PCNA1 Proliferating cell nuclear antigen 1, Plasmodium falciparum

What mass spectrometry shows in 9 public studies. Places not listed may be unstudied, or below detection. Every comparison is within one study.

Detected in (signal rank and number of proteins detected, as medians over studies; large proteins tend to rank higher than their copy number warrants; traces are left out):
ookinetes	no. 15 of 1400 (1 study)
stage V gametocytes	no. 29 of 2300 (1 study)
asexual blood stage (Plasmodium falciparum with Homo sapiens)	no. 200 of 5900 (1 study)
cultured cells	no. 250 of 3500 (3 studies, 110 to 400)
gametocytes	no. 420 of 3300 (2 studies, 38 to 790)

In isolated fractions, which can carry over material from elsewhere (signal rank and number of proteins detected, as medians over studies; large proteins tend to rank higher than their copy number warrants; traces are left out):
gametocytes, 25-35% sucrose fraction	no. 290 of 1600 (1 study)
gametocytes, 35-45% sucrose fraction	no. 310 of 1700 (1 study)
gametocytes, 45-60% sucrose fraction	no. 370 of 1700 (1 study)

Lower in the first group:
GID1 knockout vs wild type, in Plasmodium falciparum parasites in cultured human red blood cells, whole cell lysate: 2.4× (n=5)
GID2 knockout vs wild type, in Plasmodium falciparum parasites in cultured human red blood cells, whole cell lysate: 2.6× (n=5)
DPL deletion vs wild type, day 9, in Plasmodium falciparum IGP2 gametocytes in cultured human red blood cells: 1.6× (n=4)
DPL deletion vs wild type, day 12, in Plasmodium falciparum IGP2 gametocytes in cultured human red blood cells: 3.3× (n=4)

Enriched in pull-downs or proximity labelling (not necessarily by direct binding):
Pfs230-FLAG pull-down vs wild-type (untagged) pull-down, in anti-FLAG pull-downs from stage V gametocytes of Plasmodium falciparum NF54/iGP2: 2.1× (n=3)